**Rattus norvegicus Galns N-acetylgalactosamine-6-sulfatase**

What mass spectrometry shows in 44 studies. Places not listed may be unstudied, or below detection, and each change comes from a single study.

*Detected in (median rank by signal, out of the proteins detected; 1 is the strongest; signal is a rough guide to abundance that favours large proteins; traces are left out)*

• urine	no. 230 of 1900 (1 study)
• PC12 cells	no. 630 of 3900 (1 study)
• NR8383 macrophages	no. 400 of 1300 (1 study)
• intestinal fluid	no. 280 of 480 (1 study)
• cardiomyocyte-neuron co-culture	no. 650 of 2500 (1 study)
• bone marrow mesenchymal stromal cells	no. 1300 of 7300 (1 study)
• Sertoli cells	no. 1200 of 4400 (1 study)
• NR8383 cells	no. 1100 of 3700 (2 studies, 570 to 1600)
• thymus	no. 1100 of 3800 (1 study)
• R28 cells	no. 1200 of 4200 (1 study)
• ovary	no. 1200 of 2400 (1 study)
• cardiomyocytes	no. 1600 of 4200 (2 studies, 1200 to 2000)
• atrial cardiomyocytes	no. 1900 of 4400 (1 study)
• lung	no. 2700 of 7600 (2 studies, 2500 to 3000)
• cardiac fibroblasts	no. 1700 of 2800 (1 study)
• medial prefrontal cortex	no. 2100 of 4500 (1 study)
• kidney	no. 2800 of 7300 (3 studies, 1800 to 2900)
• kidney tubules	no. 2500 of 5900 (1 study)
• lateral septum	no. 2200 of 3800 (1 study)
• hippocampus	no. 3300 of 8000 (3 studies, 2000 to 5100)
• liver	no. 2400 of 4400 (4 studies, 2200 to 3100)
• heart left ventricle	no. 2100 of 3300 (1 study)
• spinal cord	no. 3100 of 6600 (3 studies, 3000 to 4600)
• cortical neurons	no. 2600 of 4700 (1 study)
• prostate	no. 2400 of 3900 (1 study)
• skeletal muscle	no. 2400 of 3400 (1 study)
• cultured neuronal cells	no. 3300 of 6300 (1 study)
• glomerulus	no. 3400 of 6200 (1 study)
• INS-1E cells	no. 4500 of 10000 (1 study)
• submandibular gland	no. 3100 of 4700 (1 study)
• trigeminal ganglion	no. 3200 of 4800 (1 study)
• right ventricle	no. 3400 of 5300 (1 study)
• left ventricle	no. 3500 of 5400 (1 study)
• neurointermediate lobe of pituitary	no. 4100 of 7400 (2 studies, 3500 to 4600)
• left atrium	no. 3600 of 5600 (1 study)
• heart	no. 3900 of 6500 (2 studies, 3600 to 4200)
• right atrium	no. 3700 of 5700 (1 study)

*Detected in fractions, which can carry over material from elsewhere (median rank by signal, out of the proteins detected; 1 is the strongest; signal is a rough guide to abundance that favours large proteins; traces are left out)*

• L6 myoblasts, membranes	no. 1600 of 6200 (1 study)

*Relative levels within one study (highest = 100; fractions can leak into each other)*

• fractions of INS-1E cells: nucleus 100, membranes 53, whole 47, cytoplasm 7

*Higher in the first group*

• MCAO with 7 days reperfusion vs sham — right cerebral cortex of adult rats — 1.8x (n=4)
• 1 day of differentiation vs undifferentiated myoblasts — membrane-enriched fraction of rat L6 myoblast cell line differentiated into myotubes — 1.6x (n=3)
• 3 days of differentiation vs undifferentiated myoblasts — membrane-enriched fraction of rat L6 myoblast cell line differentiated into myotubes — 2.1x (n=3)
• 7-day myotubes vs undifferentiated myoblasts — membrane-enriched fraction of rat L6 myoblast cell line differentiated into myotubes — 1.5x (n=3)
• 3D spheroid culture vs 2D monolayer culture — primary cells from DMBA-induced mammary tumours of female Wistar rats, expanded in culture — 1.8x (n=5)

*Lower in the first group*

• bile acid diet (1% w/w, 10 days) vs control diet — colonic epithelial cells isolated from male Wistar Munich rats — 1.5x (n=5)

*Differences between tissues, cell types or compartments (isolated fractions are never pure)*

• cardiac fibroblasts vs cardiomyocytes — Rattus norvegicus — 2x lower (n=3)
• cytoplasm vs total lysate — Rattus norvegicus INS-1E cells — 8.6x lower (n=3)
• nucleus vs total lysate — Rattus norvegicus INS-1E cells — 2x higher (n=3)
• testis vs kidney — Rattus norvegicus — 2.4x lower (n=4)